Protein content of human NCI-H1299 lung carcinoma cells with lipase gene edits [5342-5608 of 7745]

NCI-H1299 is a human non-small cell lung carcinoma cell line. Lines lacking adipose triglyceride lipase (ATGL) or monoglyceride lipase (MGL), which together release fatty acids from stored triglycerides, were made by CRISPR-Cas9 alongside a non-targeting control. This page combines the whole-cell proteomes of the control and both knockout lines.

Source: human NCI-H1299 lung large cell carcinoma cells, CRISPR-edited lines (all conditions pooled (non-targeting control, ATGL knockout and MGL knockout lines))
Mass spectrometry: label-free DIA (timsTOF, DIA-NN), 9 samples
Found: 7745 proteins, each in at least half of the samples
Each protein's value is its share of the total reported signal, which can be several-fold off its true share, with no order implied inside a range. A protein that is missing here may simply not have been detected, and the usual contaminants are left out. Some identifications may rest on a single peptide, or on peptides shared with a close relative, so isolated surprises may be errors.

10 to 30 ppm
Symbol,Name
ABCB10,"ATP-binding cassette sub-family B member 10, mitochondrial"
AGTPBP1,Cytosolic carboxypeptidase 1
ALDH3B1,Aldehyde dehydrogenase family 3 member B1
AMD1,S-adenosylmethionine decarboxylase proenzyme
AMZ2,Archaemetzincin-2
ARID4B,AT-rich interactive domain-containing protein 4B
ATF6B,Cyclic AMP-dependent transcription factor ATF-6 beta
ATF7,Cyclic AMP-dependent transcription factor ATF-7
ATG2A,Autophagy-related protein 2 homolog A
ATP7A,Copper-transporting ATPase 1
ATRIP,ATR-interacting protein
BARD1,BRCA1-associated RING domain protein 1
BCAM,Basal cell adhesion molecule
BET1,BET1 homolog
BPGM,Bisphosphoglycerate mutase
BRMS1,Breast cancer metastasis-suppressor 1
BTN3A3,Butyrophilin subfamily 3 member A3
C1orf50,Uncharacterized protein C1orf50
C2orf69,Mitochondrial protein C2orf69
CACTIN,Splicing factor Cactin
CAMKMT,Calmodulin-lysine N-methyltransferase
CAMSAP2,Calmodulin-regulated spectrin-associated protein 2
CARD8,Caspase recruitment domain-containing protein 8
CARMIL1,F-actin-uncapping protein LRRC16A
CBLL1,E3 ubiquitin-protein ligase Hakai
CCDC127,Coiled-coil domain-containing protein 127
CCDC77,Coiled-coil domain-containing protein 77
CCNDBP1,Cyclin-D1-binding protein 1
CCNT1,Cyclin-T1
CCNY,Cyclin-Y
CCP110,Centriolar coiled-coil protein of 110 kDa
CDC25B,M-phase inducer phosphatase 2
CDC37L1,Hsp90 co-chaperone Cdc37-like 1
CDC42EP4,Cdc42 effector protein 4
CDKN3,Cyclin-dependent kinase inhibitor 3
CDT1,DNA replication factor Cdt1
CENPT,Centromere protein T
CEP135,Centrosomal protein of 135 kDa
CEP250,Centrosome-associated protein CEP250
CERS5,Ceramide synthase 5
CHCHD6,MICOS complex subunit MIC25
CIB1,Calcium and integrin-binding protein 1
CIR1,Corepressor interacting with RBPJ 1
CLK1/CLK4,Dual specificity protein kinase CLK1
CLYBL,"Citramalyl-CoA lyase, mitochondrial"
CNOT11,CCR4-NOT transcription complex subunit 11
COPRS,Coordinator of PRMT5 and differentiation stimulator
COQ7,"NADPH-dependent 3-demethoxyubiquinone 3-hydroxylase, mitochondrial"
COX17,Cytochrome c oxidase copper chaperone
COX7B,"Cytochrome c oxidase subunit 7B, mitochondrial"
CT45A6/CT45A5/CT45A10/…,Cancer/testis antigen family 45 member A6
CTCF,Transcriptional repressor CTCF
CTDSP1,Carboxy-terminal domain RNA polymerase II polypeptide A small phosphatase 1
CUEDC1,CUE domain-containing protein 1
CYP20A1,Cytochrome P450 20A1
DCAF15,DDB1- and CUL4-associated factor 15
DDX60,Probable ATP-dependent RNA helicase DDX60
DENND11,DENN domain-containing protein 11
DGUOK,"Deoxyguanosine kinase, mitochondrial"
DNAJB14,DnaJ homolog subfamily B member 14
DPH7,Diphthine methyltransferase
EDRF1,Erythroid differentiation-related factor 1
ELF2,ETS-related transcription factor Elf-2
ELP6,Elongator complex protein 6
EMP3,Epithelial membrane protein 3
ERICH1,Glutamate-rich protein 1
FADD,FAS-associated death domain protein
FAM117B,Protein FAM117B
FAM169A,Soluble lamin-associated protein of 75 kDa
FANCB,Fanconi anemia group B protein
FEZ2,Fasciculation and elongation protein zeta-2
FLYWCH2,FLYWCH family member 2
FMNL2,Formin-like protein 2
FNDC3A,Fibronectin type-III domain-containing protein 3A
FUNDC2,FUN14 domain-containing protein 2
FZD6,Frizzled-6
FZR1,Fizzy-related protein homolog
GALC,Galactocerebrosidase
GGPS1,Geranylgeranyl pyrophosphate synthase
GM2A,Ganglioside GM2 activator
GOSR2,Golgi SNAP receptor complex member 2
GPR107,Protein GPR107
HAUS2,HAUS augmin-like complex subunit 2
HDHD3,Haloacid dehalogenase-like hydrolase domain-containing protein 3
HERC1,Probable E3 ubiquitin-protein ligase HERC1
HIRIP3,HIRA-interacting protein 3
HSD17B8,(3R)-3-hydroxyacyl-CoA dehydrogenase
HTATIP2,Protein HTATIP2
HTRA1,Serine protease HTRA1
IFIH1,Interferon-induced helicase C domain-containing protein 1
IFT74,Intraflagellar transport protein 74 homolog
INPP4B,Inositol polyphosphate 4-phosphatase type II
ITSN1,Intersectin-1
KAT2A,Histone acetyltransferase KAT2A
KCTD9,BTB/POZ domain-containing protein KCTD9
KHDC4,KH homology domain-containing protein 4
KIAA0930,Uncharacterized protein KIAA0930
KIDINS220,Kinase D-interacting substrate of 220 kDa
KIF5A,Kinesin heavy chain isoform 5A
L3MBTL3,Lethal(3)malignant brain tumor-like protein 3
LGALSL,Galectin-related protein
LRP10,Low-density lipoprotein receptor-related protein 10
MASTL,Serine/threonine-protein kinase greatwall
MAU2,MAU2 chromatid cohesion factor homolog
MED9,Mediator of RNA polymerase II transcription subunit 9
MEIOC,Meiosis-specific coiled-coil domain-containing protein MEIOC
MET,Hepatocyte growth factor receptor
METTL25,Probable methyltransferase-like protein 25
MFGE8,Lactadherin
MICALL1,MICAL-like protein 1
MICU1,"Calcium uptake protein 1, mitochondrial"
MIER3,Mesoderm induction early response protein 3
MIGA1,Mitoguardin 1
MKLN1,Muskelin
MKS1,Tectonic-like complex member MKS1
MORC2,ATPase MORC2
MRPL51,Large ribosomal subunit protein mL51
MRPS18C,Small ribosomal subunit protein bS18m
MSL2,E3 ubiquitin-protein ligase MSL2
MTNAP1,Mitochondrial nucleoid-associated protein 1
MTRF1L,"Peptide chain release factor 1-like, mitochondrial"
NADSYN1,Glutamine-dependent NAD(+) synthetase
NCOA7,Nuclear receptor coactivator 7
NIPA1,Magnesium transporter NIPA1
NOCT,Nocturnin
NT5C3B,7-methylguanosine phosphate-specific 5'-nucleotidase
NUS1,Dehydrodolichyl diphosphate synthase complex subunit NUS1
ODF2,Outer dense fiber protein 2
OFD1,Centriole and centriolar satellite protein OFD1
OGFOD3,2-oxoglutarate and iron-dependent oxygenase domain-containing protein 3
P4HA2,Prolyl 4-hydroxylase subunit alpha-2
PDPK1,3-phosphoinositide-dependent protein kinase 1
PIAS2,E3 SUMO-protein ligase PIAS2
PICK1,PRKCA-binding protein
PINX1,PIN2/TERF1-interacting telomerase inhibitor 1
PISD,"Phosphatidylserine decarboxylase proenzyme, mitochondrial"
PKIA,cAMP-dependent protein kinase inhibitor alpha
PLAAT3,Phospholipase A and acyltransferase 3
PLEKHG3,Pleckstrin homology domain-containing family G member 3
PMF1,Polyamine-modulated factor 1
POC5,Centrosomal protein POC5
POFUT2,GDP-fucose protein O-fucosyltransferase 2
POLE2,DNA polymerase epsilon subunit 2
POLH,DNA polymerase eta
PPP4R3B,Serine/threonine-protein phosphatase 4 regulatory subunit 3B
PRDM10,PR domain zinc finger protein 10
PRG4,Proteoglycan 4
PRKAG2,5'-AMP-activated protein kinase subunit gamma-2
PRKAR2B,cAMP-dependent protein kinase type II-beta regulatory subunit
PRMT9,Protein arginine N-methyltransferase 9
PRORP,Mitochondrial ribonuclease P catalytic subunit
PRR3,Proline-rich protein 3
PRUNE1,Exopolyphosphatase PRUNE1
PTPRA,Receptor-type tyrosine-protein phosphatase alpha
PTTG1IP,Pituitary tumor-transforming gene 1 protein-interacting protein
RAB43,Ras-related protein Rab-43
RAD9A,Cell cycle checkpoint control protein RAD9A
RANBP10,Ran-binding protein 10
RAPH1,Ras-associated and pleckstrin homology domains-containing protein 1
RBFA,"Putative ribosome-binding factor A, mitochondrial"
RBM23,Probable RNA-binding protein 23
RBPMS,RNA-binding protein with multiple splicing
RECQL4,ATP-dependent DNA helicase Q4
RECQL5,ATP-dependent DNA helicase Q5
RMND5A,E3 ubiquitin-protein transferase RMND5A
RNASET2,Ribonuclease T2
RNF121,E3 ubiquitin ligase RNF121
RNF138,E3 ubiquitin-protein ligase RNF138
RNF31,E3 ubiquitin-protein ligase RNF31
RNF4,E3 ubiquitin-protein ligase RNF4
RRN3,RNA polymerase I-specific transcription initiation factor RRN3
RTL8A,Retrotransposon Gag-like protein 8A
S1PR1,Sphingosine 1-phosphate receptor 1
SCAF1,"Splicing factor, arginine/serine-rich 19"
SCO2,"Protein SCO2 homolog, mitochondrial"
SEC11C,Signal peptidase complex catalytic subunit SEC11C
SEC14L2,SEC14-like protein 2
SELENOO,"Protein adenylyltransferase SelO, mitochondrial"
SETD9,SET domain-containing protein 9
SETX,Probable helicase senataxin
SFT2D3,Vesicle transport protein SFT2C
SFXN4,Sideroflexin-4
SGCE,Epsilon-sarcoglycan
SH2D4A,SH2 domain-containing protein 4A
SH3BP1,SH3 domain-binding protein 1
SIPA1L1,Signal-induced proliferation-associated 1-like protein 1
SLC25A29,Mitochondrial basic amino acids transporter
SLC27A2,Long-chain fatty acid transport protein 2
SLC35B3,Adenosine 3'-phospho 5'-phosphosulfate transporter 2
SLC39A14,Metal cation symporter ZIP14
SLC4A2,Anion exchange protein 2
SMAD2,Mothers against decapentaplegic homolog 2
SORT1,Sortilin
SP1,Transcription factor Sp1
SP3,Transcription factor Sp3
SPIRE1,Protein spire homolog 1
STEAP3,Metalloreductase STEAP3
STK11IP,Serine/threonine-protein kinase 11-interacting protein
STK38L,Serine/threonine-protein kinase 38-like
STN1,CST complex subunit STN1
SUV39H1,Histone-lysine N-methyltransferase SUV39H1
TAF1B,TATA box-binding protein-associated factor RNA polymerase I subunit B
TAF3,Transcription initiation factor TFIID subunit 3
TARBP1,tRNA (guanosine(18)-2'-O)-methyltransferase TARBP1
TASOR2,Protein TASOR 2
TBC1D10A,TBC1 domain family member 10A
TBC1D2,TBC1 domain family member 2A
TBC1D7,TBC1 domain family member 7
TCP11L1,T-complex protein 11-like protein 1
TDRD3,Tudor domain-containing protein 3
TECPR1,Tectonin beta-propeller repeat-containing protein 1
TGFBR3,Transforming growth factor beta receptor type 3
THAP12,52 kDa repressor of the inhibitor of the protein kinase
THEM6,Protein THEM6
TLE5,TLE family member 5
TLK2,Serine/threonine-protein kinase tousled-like 2
TMEM181,Transmembrane protein 181
TMEM259,Membralin
TMEM41A,Transmembrane protein 41A
TMLHE,"Trimethyllysine dioxygenase, mitochondrial"
TOR3A,Torsin-3A
TPRG1L,Tumor protein p63-regulated gene 1-like protein
TRAPPC6B,Trafficking protein particle complex subunit 6B
TRIM38,E3 ubiquitin-protein ligase TRIM38
TRIM65,E3 ubiquitin-protein ligase TRIM65
TRPC4,Short transient receptor potential channel 4
TSC2,Tuberin
TSEN15,tRNA-splicing endonuclease subunit Sen15
TSEN2,tRNA-splicing endonuclease subunit Sen2
TSEN34,tRNA-splicing endonuclease subunit Sen34
TTC17,Tetratricopeptide repeat protein 17
TTC19,"Tetratricopeptide repeat protein 19, mitochondrial"
TTC38,Tetratricopeptide repeat protein 38
TTC39B,Tetratricopeptide repeat protein 39B
TUT1,Speckle targeted PIP5K1A-regulated poly(A) polymerase
TVP23B,Golgi apparatus membrane protein TVP23 homolog B
TWSG1,Twisted gastrulation protein homolog 1
TXNL4B,Thioredoxin-like protein 4B
UBP1,Upstream-binding protein 1
UNC13B,Protein unc-13 homolog B
USP1,Ubiquitin carboxyl-terminal hydrolase 1
UVRAG,UV radiation resistance-associated gene protein
UXS1,UDP-glucuronic acid decarboxylase 1
VARS2,"Valine--tRNA ligase, mitochondrial"
VPS37A,Vacuolar protein sorting-associated protein 37A
VPS8,Vacuolar protein sorting-associated protein 8 homolog
VTI1A,Vesicle transport through interaction with t-SNAREs homolog 1A
WARS2,"Tryptophan--tRNA ligase, mitochondrial"
WDR20,WD repeat-containing protein 20
WDR24,GATOR2 complex protein WDR24
WDR45,WD repeat domain phosphoinositide-interacting protein 4
WDR7,WD repeat-containing protein 7
WWTR1,WW domain-containing transcription regulator protein 1
YAE1,Protein YAE1 homolog
YEATS2,YEATS domain-containing protein 2
YJU2B,Probable splicing factor YJU2B
ZBTB7A,Zinc finger and BTB domain-containing protein 7A
ZC3H8,Zinc finger CCCH domain-containing protein 8
ZCCHC17,Zinc finger CCHC domain-containing protein 17
ZCRB1,Zinc finger CCHC-type and RNA-binding motif-containing protein 1
ZHX1,Zinc fingers and homeoboxes protein 1
ZMYM4,Zinc finger MYM-type protein 4
ZNF609,Zinc finger protein 609
ZNF732,Zinc finger protein 732
ZNF787,Zinc finger protein 787
ZNFX1,NFX1-type zinc finger-containing protein 1
ZSCAN26,Zinc finger and SCAN domain-containing protein 26